# Arabidopsis thaliana At5g58005 – Cytochrome c oxidase, subunit Vib family protein

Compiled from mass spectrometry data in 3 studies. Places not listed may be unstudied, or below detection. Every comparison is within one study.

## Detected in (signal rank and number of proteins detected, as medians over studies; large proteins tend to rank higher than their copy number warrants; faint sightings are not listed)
• mature pollen; rank 1900 of 3700 (1 study)
• whole plant; rank 7000 of 10000 (1 study)

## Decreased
• 72 h white light vs 0 h (etiolated) — whole seedlings of Arabidopsis thaliana Col-0 grown 3 days in the dark — 2.1x (n=3)
• 96 h white light vs 0 h (etiolated) — whole seedlings of Arabidopsis thaliana Col-0 grown 3 days in the dark — 2.8x (n=3)